Bacteroides thetaiotaomicron rpsI, Small ribosomal subunit protein uS9

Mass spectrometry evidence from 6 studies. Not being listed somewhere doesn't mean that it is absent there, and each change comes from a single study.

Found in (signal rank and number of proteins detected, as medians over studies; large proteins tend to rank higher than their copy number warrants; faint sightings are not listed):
cultured cells (Bacteroides thetaiotaomicron with Agathobacter rectalis); #57 of 2000 (1 study)
cultured cells; #100 of 1900 (4 studies, 55 to 620)

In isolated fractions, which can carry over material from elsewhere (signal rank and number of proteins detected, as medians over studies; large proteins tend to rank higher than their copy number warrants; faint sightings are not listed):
cultured cells, membranes; #85 of 3200 (1 study)

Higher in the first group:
outer membrane vesicles from cultures of Bacteroides thetaiotaomicron VPI-5482 | glucose-6-phosphate dehydrogenase (BT1221) deletion vs wild type | quantified only in G6PDH deletion (n=5)

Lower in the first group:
whole cells of Bacteroides thetaiotaomicron VPI-5482 | rokA deletion in ppGpp0 background vs ppGpp0 alone | 1.6x (n=6)